## Felis catus RAB8A – small monomeric GTPase

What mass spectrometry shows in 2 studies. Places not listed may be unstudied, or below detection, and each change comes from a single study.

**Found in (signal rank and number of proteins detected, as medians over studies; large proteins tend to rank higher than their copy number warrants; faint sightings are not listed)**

  blood serum — rank 620 of 1600 (1 study)
  renal medulla — rank 1200 of 2400 (1 study)
  renal cortex — rank 1600 of 2600 (1 study)